# MICALL1 (MICAL-like protein 1) in Bos taurus

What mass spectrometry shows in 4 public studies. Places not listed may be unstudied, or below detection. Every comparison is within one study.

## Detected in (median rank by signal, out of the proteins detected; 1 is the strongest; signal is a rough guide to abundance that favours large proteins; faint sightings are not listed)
• MDBK cells (Bos taurus with Caprine alphaherpesvirus 1): rank 1800 of 3100 (1 study)
• MDBK cells: rank 1800 of 3100 (1 study)
• rumen epithelium: rank 2100 of 3000 (1 study)
• testis: rank 2600 of 4400 (1 study)
• granulosa cells: rank 2700 of 4100 (1 study)